Title: Sus scrofa BAIAP2 (Brain-specific angiogenesis inhibitor 1-associated protein 2) [A0A287BKX8]

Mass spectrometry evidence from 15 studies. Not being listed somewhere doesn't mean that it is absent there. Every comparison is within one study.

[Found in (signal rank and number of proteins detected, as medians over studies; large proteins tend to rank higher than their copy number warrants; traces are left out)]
• caudate nucleus: no. 400 of 5100 (1 study)
• cerebral cortex: no. 440 of 4600 (1 study)
• anterior pituitary cells: no. 850 of 6400 (1 study)
• IPEC-J2 cells: no. 620 of 2000 (1 study)
• pancreatic ductal organoids: no. 1300 of 8300 (1 study)
• IPEC-J2 cells (Sus scrofa with Salmonella enterica): no. 850 of 2100 (1 study)
• right atrium: no. 2400 of 5200 (1 study)
• liver: no. 2600 of 5600 (1 study)
• stomach pylorus: no. 1900 of 3000 (1 study)
• lung: no. 3100 of 6100 (1 study)
• left atrium: no. 2900 of 5200 (1 study)
• right ventricle: no. 3000 of 5000 (1 study)
• lung: no. 2800 of 4600 (1 study)
• left ventricle: no. 3300 of 5000 (1 study)
• pituitary gland: no. 3900 of 6400 (1 study)
• pancreas: no. 4400 of 6900 (1 study)

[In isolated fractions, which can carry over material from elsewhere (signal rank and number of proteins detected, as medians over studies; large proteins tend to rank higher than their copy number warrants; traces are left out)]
• seminal plasma, extracellular vesicles: no. 17 of 1700 (3 studies, 11 to 57)
• milk, extracellular vesicles: no. 44 of 280 (1 study)

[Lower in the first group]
• born to hyperglycemic mothers vs born to normoglycemic mothers — liver of 3-day-old wild-type piglets — 1.8x (n=9)